== ZMO0441 (ATP12 ATPase) in Zymomonas mobilis ==

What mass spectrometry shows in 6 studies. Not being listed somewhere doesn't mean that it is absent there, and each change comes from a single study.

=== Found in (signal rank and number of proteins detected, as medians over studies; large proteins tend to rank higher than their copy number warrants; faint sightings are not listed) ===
- cultured cells — #390 of 1500 (6 studies, 330 to 450)

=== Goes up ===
- extracellular fraction (culture supernatant) of Zymomonas mobilis ZM4 expressing Caulobacter crescentus glycosyl hydrolase GH3 | cellobiose-adapted growth vs glucose growth | 2.1-fold (n=3)
- extracellular fraction (culture supernatant) of Zymomonas mobilis ZM4 expressing Caulobacter crescentus glycosyl hydrolase GH3 | sucrose-adapted growth vs glucose growth | 1.8-fold (n=3)
- Zymomonas mobilis ZM4 cultures grown anaerobically | 100% hydrolysate vs minimal medium | 1.7-fold (n=3)